== RAB GTPase activating protein 1 (RABGAP1) in Sus scrofa ==

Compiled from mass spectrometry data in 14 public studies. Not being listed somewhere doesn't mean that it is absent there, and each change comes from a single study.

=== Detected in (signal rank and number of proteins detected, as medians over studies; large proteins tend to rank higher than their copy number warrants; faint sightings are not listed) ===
endometrium: #750 of 5100 (1 study)
lung: #570 of 920 (1 study)
granulosa cells: #1300 of 4300 (1 study)
anterior pituitary cells: #1700 of 6400 (1 study)
oocytes: #1100 of 1700 (1 study)
caudate nucleus: #1900 of 5100 (1 study)
longissimus dorsi muscle: #2000 of 5100 (1 study)
cerebral cortex: #1900 of 4600 (1 study)
pituitary gland: #2300 of 6400 (1 study)
heart: #1500 of 2400 (1 study)
pancreatic ductal organoids: #2900 of 8300 (1 study)
lung: #2900 of 6100 (1 study)
kidney: #2300 of 3300 (1 study)
pancreas: #3700 of 6500 (2 studies, 2600 to 4700)

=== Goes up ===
6 months vs 0 months old, large-body Lijiang pigs, in longissimus dorsi muscle of large-body Lijiang pigs: 1.9-fold (n=3)